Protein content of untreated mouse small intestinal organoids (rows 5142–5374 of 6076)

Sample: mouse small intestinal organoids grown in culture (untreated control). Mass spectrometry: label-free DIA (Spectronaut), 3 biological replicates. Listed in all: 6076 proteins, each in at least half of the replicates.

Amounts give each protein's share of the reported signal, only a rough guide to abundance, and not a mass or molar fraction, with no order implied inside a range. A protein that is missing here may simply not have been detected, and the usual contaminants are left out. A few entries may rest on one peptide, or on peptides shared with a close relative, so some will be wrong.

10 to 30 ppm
- Aar2 (Protein AAR2 homolog)
- Abitram (Protein Abitram)
- Abt1 (Activator of basal transcription 1)
- Akap9 (A-kinase anchor protein 9)
- Aktip (AKT-interacting protein)
- Ampd3 (AMP deaminase 3)
- Angel2 (Protein angel homolog 2)
- Ankrd52 (Serine/threonine-protein phosphatase 6 regulatory ankyrin repeat subunit C)
- Ano9 (Anoctamin-9)
- Ap5z1 (AP-5 complex subunit zeta-1)
- Appl2 (DCC-interacting protein 13-beta)
- Arf3 (ADP-ribosylation factor 3)
- Arhgap32 (Rho GTPase-activating protein 32)
- Arhgef10l (Rho guanine nucleotide exchange factor 10-like protein)
- Armh3 (Armadillo-like helical domain-containing protein 3)
- Arpc1a (Actin-related protein 2/3 complex subunit 1A)
- Atp2c1 (Calcium-transporting ATPase type 2C member 1)
- Atr (Serine/threonine-protein kinase ATR)
- Bcar3 (Breast cancer anti-estrogen resistance protein 3 homolog)
- Bok (Bcl-2-related ovarian killer protein)
- Camk2g (Calcium/calmodulin-dependent protein kinase type II subunit gamma)
- Capn5 (Calpain-5)
- Cars2 (Probable cysteine--tRNA ligase, mitochondrial)
- Cavin1 (Caveolae-associated protein 1)
- Ccdc167 (Coiled-coil domain-containing protein 167)
- Cep170b (Centrosomal protein of 170 kDa protein B)
- Cfap298 (Cilia- and flagella-associated protein 298)
- Chm (Rab proteins geranylgeranyltransferase component A 1)
- Chtf8 (Chromosome transmission fidelity protein 8 homolog)
- Ckap2 (Cytoskeleton-associated protein 2)
- Cks1b (Cyclin-dependent kinases regulatory subunit 1)
- Clcn3 (H(+)/Cl(-) exchange transporter 3)
- Clec2d (C-type lectin domain family 2 member D)
- Clip1 (CAP-Gly domain-containing linker protein 1)
- Cmtr1 (Cap-specific mRNA (nucleoside-2'-O-)-methyltransferase 1)
- Cnot6 (CCR4-NOT transcription complex subunit 6)
- Cog3 (Conserved oligomeric Golgi complex subunit 3)
- Commd10 (COMM domain-containing protein 10)
- Crls1 (Cardiolipin synthase (CMP-forming))
- Custos (Protein CUSTOS)
- Cxxc1 (CXXC-type zinc finger protein 1)
- Cyhr1 (Cysteine and histidine-rich protein 1)
- D17h6s53e (Uncharacterized protein C6orf47 homolog)
- Des (Desmin)
- Dffb (DNA fragmentation factor subunit beta)
- Dgke (Diacylglycerol kinase epsilon)
- Dhx40 (Probable ATP-dependent RNA helicase DHX40)
- Dnajc30 (DnaJ homolog subfamily C member 30, mitochondrial)
- Dtx3l (E3 ubiquitin-protein ligase DTX3L)
- Eef1akmt1 (EEF1A lysine methyltransferase 1)
- Eef2k (Eukaryotic elongation factor 2 kinase)
- Eepd1 (Endonuclease/exonuclease/phosphatase family domain-containing protein 1)
- Efr3a (Protein EFR3 homolog A)
- Ehbp1l1 (EH domain-binding protein 1-like protein 1)
- Eif4g3 (Eukaryotic translation initiation factor 4 gamma 3)
- Elf2 (ETS-related transcription factor Elf-2)
- Ell (RNA polymerase II elongation factor ELL)
- Enpp1 (Ectonucleotide pyrophosphatase/phosphodiesterase family member 1)
- Enpp5 (Ectonucleotide pyrophosphatase/phosphodiesterase family member 5)
- Esf1 (ESF1 homolog)
- Exoc6 (Exocyst complex component 6)
- Fam114a1 (Protein Noxp20)
- Fam117b (Protein FAM117B)
- Fam185a (Protein FAM185A)
- Fam3b (Protein FAM3B)
- Fam76b (Protein FAM76B)
- Fam83e (Protein FAM83E)
- Fam83h (Protein FAM83H)
- Far1 (Fatty acyl-CoA reductase 1)
- Fcho2 (F-BAR domain only protein 2)
- Fez2 (Fasciculation and elongation protein zeta-2)
- Fhip2a (FHF complex subunit HOOK interacting protein 2A)
- Flot1 (Flotillin-1)
- Foxp4 (Forkhead box protein P4)
- Gabpb2 (GA-binding protein subunit beta-2)
- Gdpgp1 (GDP-D-glucose phosphorylase 1)
- Gins4 (DNA replication complex GINS protein SLD5)
- Gipc1 (PDZ domain-containing protein GIPC1)
- Gnl3l (Guanine nucleotide-binding protein-like 3-like protein)
- Golim4 (Golgi integral membrane protein 4)
- Gpat4 (Glycerol-3-phosphate acyltransferase 4)
- Gpr107 (Protein GPR107)
- Gripap1 (GRIP1-associated protein 1)
- Gsdme (Gasdermin-E)
- H2-D1 (H-2 class I histocompatibility antigen, D-B alpha chain)
- Habp2 (Factor VII-activating protease)
- Haus1 (HAUS augmin-like complex subunit 1)
- Haus5 (HAUS augmin-like complex subunit 5)
- Helz2 (3'-5' exoribonuclease HELZ2)
- Higd1a (HIG1 domain family member 1A, mitochondrial)
- Hmga2 (High mobility group protein HMGI-C)
- Hnf1b (Hepatocyte nuclear factor 1-beta)
- Hspg2 (Basement membrane-specific heparan sulfate proteoglycan core protein)
- Icoslg (ICOS ligand)
- Ifih1 (Interferon-induced helicase C domain-containing protein 1)
- Ift20 (Intraflagellar transport protein 20 homolog)
- Ikbkg (NF-kappa-B essential modulator)
- Il1rn (Interleukin-1 receptor antagonist protein)
- Inf2 (Inverted formin-2)
- Ireb2 (Iron-responsive element-binding protein 2)
- Isca1 (Iron-sulfur cluster assembly 1 homolog, mitochondrial)
- Isoc2b (Isochorismatase domain-containing protein 2B)
- Jak1 (Tyrosine-protein kinase JAK1)
- Kbtbd8 (Kelch repeat and BTB domain-containing protein 8)
- Kdf1 (Keratinocyte differentiation factor 1)
- Kdm5b (Lysine-specific demethylase 5B)
- Kiaa2013 (Uncharacterized protein KIAA2013)
- Kif15 (Kinesin-like protein KIF15)
- Kri1 (Protein KRI1 homolog)
- Lipt1 (Lipoyl amidotransferase LIPT1, mitochondrial)
- Lyplal1 (Lysophospholipase-like protein 1)
- Magi3 (Membrane-associated guanylate kinase, WW and PDZ domain-containing protein 3)
- Man2b2 (Epididymis-specific alpha-mannosidase)
- Map4k4 (Mitogen-activated protein kinase kinase kinase kinase 4)
- Mapkapk2 (MAP kinase-activated protein kinase 2)
- Mcrs1 (Microspherule protein 1)
- Med10 (Mediator of RNA polymerase II transcription subunit 10)
- Melk (Maternal embryonic leucine zipper kinase)
- Mettl9 (Protein-L-histidine N-pros-methyltransferase)
- Micall2 (MICAL-like protein 2)
- Mmaa (Methylmalonic aciduria type A homolog, mitochondrial)
- Mmtag2 (Multiple myeloma tumor-associated protein 2 homolog)
- Mpzl2 (Myelin protein zero-like protein 2)
- Ms4a10 (Membrane-spanning 4-domains subfamily A member 10)
- Myorg (Myogenesis-regulating glycosidase)
- Naa16 (N-alpha-acetyltransferase 16, NatA auxiliary subunit)
- Naa30 (N-alpha-acetyltransferase 30)
- Nagpa (N-acetylglucosamine-1-phosphodiester alpha-N-acetylglucosaminidase)
- Ncbp3 (Nuclear cap-binding protein subunit 3)
- Nckipsd (NCK-interacting protein with SH3 domain)
- Ncor1 (Nuclear receptor corepressor 1)
- Neu3 (Sialidase-3)
- Nub1 (NEDD8 ultimate buster 1)
- Nusap1 (Nucleolar and spindle-associated protein 1)
- Orc4 (Origin recognition complex subunit 4)
- Orc5 (Origin recognition complex subunit 5)
- Ormdl3 (ORM1-like protein 3)
- Os9 (Protein OS-9)
- Osbpl3 (Oxysterol-binding protein-related protein 3)
- Otud4 (OTU domain-containing protein 4)
- Oxld1 (Oxidoreductase-like domain-containing protein 1)
- Pank4 (4'-phosphopantetheine phosphatase)
- Pcmtd1 (Protein-L-isoaspartate O-methyltransferase domain-containing protein 1)
- Pde4dip (Myomegalin)
- Pex39 (Peroxisomal biogenesis factor 39)
- Phospho1 (Phosphoethanolamine/phosphocholine phosphatase)
- Phrf1 (PHD and RING finger domain-containing protein 1)
- Pmm1 (Phosphomannomutase 1)
- Pnpla2 (Patatin-like phospholipase domain-containing protein 2)
- Pofut2 (GDP-fucose protein O-fucosyltransferase 2)
- Pole2 (DNA polymerase epsilon subunit 2)
- Polr3b (DNA-directed RNA polymerase III subunit RPC2)
- Ppfia3/Ppfia2 (Liprin-alpha-3)
- Ppfibp2 (Liprin-beta-2)
- Ppm1l (Protein phosphatase 1L)
- Ppp1r21 (Protein phosphatase 1 regulatory subunit 21)
- Ppp4r3b (Serine/threonine-protein phosphatase 4 regulatory subunit 3B)
- Prkd2 (Serine/threonine-protein kinase D2)
- Prkrip1 (PRKR-interacting protein 1)
- Prr15 (Proline-rich protein 15)
- Ptp4a1 (Protein tyrosine phosphatase type IVA 1)
- Q6PIU9 (Uncharacterized protein FLJ45252 homolog)
- Rab24 (Ras-related protein Rab-24)
- Rabepk (Rab9 effector protein with kelch motifs)
- Rbl1 (Retinoblastoma-like protein 1)
- Rbm4 (RNA-binding protein 4)
- Rcn1 (Reticulocalbin-1)
- Rcn3 (Reticulocalbin-3)
- Reps1 (RalBP1-associated Eps domain-containing protein 1)
- Rigi (Antiviral innate immune response receptor RIG-I)
- Rpusd2 (Pseudouridylate synthase RPUSD2)
- Rraga (Ras-related GTP-binding protein A)
- Sall4 (Sal-like protein 4)
- Sema4b (Semaphorin-4B)
- Senp7 (Sentrin-specific protease 7)
- Septin10 (Septin-10)
- Sh3bp4 (SH3 domain-binding protein 4)
- Shc1 (SHC-transforming protein 1)
- Sirt1 (NAD-dependent protein deacetylase sirtuin-1)
- Sirt7 (NAD-dependent protein deacetylase sirtuin-7)
- Slc1a1 (Excitatory amino acid transporter 3)
- Slc66a3 (Solute carrier family 66 member 3)
- Smarca2 (SWI/SNF-related matrix-associated actin-dependent regulator of chromatin subfamily A member 2)
- Smc5 (Structural maintenance of chromosomes protein 5)
- Smc6 (Structural maintenance of chromosomes protein 6)
- Sptb (Spectrin beta chain, erythrocytic)
- Sra1 (Steroid receptor RNA activator 1)
- Srgap2 (SLIT-ROBO Rho GTPase-activating protein 2)
- Stk4 (Serine/threonine-protein kinase 4)
- Styk1 (Tyrosine-protein kinase STYK1)
- Synj1 (Synaptojanin-1)
- Taf10 (Transcription initiation factor TFIID subunit 10)
- Taf13 (Transcription initiation factor TFIID subunit 13)
- Tap1 (Antigen peptide transporter 1)
- Tbc1d10a (TBC1 domain family member 10A)
- Tdrd3 (Tudor domain-containing protein 3)
- Terf2 (Telomeric repeat-binding factor 2)
- Terf2ip (Telomeric repeat-binding factor 2-interacting protein 1)
- Tfdp1 (Transcription factor Dp-1)
- Them6 (Protein THEM6)
- Timeless (Protein timeless homolog)
- Tle1/Tle4 (Transducin-like enhancer protein 1)
- Tlk2 (Serine/threonine-protein kinase tousled-like 2)
- Tmem222 (Transmembrane protein 222)
- Tmt1b (Thiol S-methyltransferase TMT1B)
- Tnk1 (Non-receptor tyrosine-protein kinase TNK1)
- Tnrc6b (Trinucleotide repeat-containing gene 6B protein)
- Tor1b (Torsin-1B)
- Traf4 (TNF receptor-associated factor 4)
- Trit1 (tRNA dimethylallyltransferase)
- Trmt44 (Probable tRNA (uracil-O(2)-)-methyltransferase)
- Tsc22d4 (TSC22 domain family protein 4)
- Tspan6 (Tetraspanin-6)
- Ttc7a (Tetratricopeptide repeat protein 7A)
- Tubgcp2 (Gamma-tubulin complex component 2)
- Txnrd3 (Thioredoxin reductase 3)
- Ubac2 (Ubiquitin-associated domain-containing protein 2)
- Ube2q1 (Ubiquitin-conjugating enzyme E2 Q1)
- Ubl7 (Ubiquitin-like protein 7)
- Unc119b (Protein unc-119 homolog B)
- Usp33 (Ubiquitin carboxyl-terminal hydrolase 33)
- Vps16 (Vacuolar protein sorting-associated protein 16 homolog)
- Vps37c (Vacuolar protein sorting-associated protein 37C)
- Vps53 (Vacuolar protein sorting-associated protein 53 homolog)
- Wdr70 (WD repeat-containing protein 70)
- Wnk1 (Serine/threonine-protein kinase WNK1)
- Wrap53 (Telomerase Cajal body protein 1)
- Wwp2 (NEDD4-like E3 ubiquitin-protein ligase WWP2)
- Xpo6 (Exportin-6)
- Ydjc (Carbohydrate deacetylase)
- Zc3h14 (Zinc finger CCCH domain-containing protein 14)
- Zdhhc6 (Palmitoyltransferase ZDHHC6)
- Zfp36l2 (mRNA decay activator protein ZFP36L2)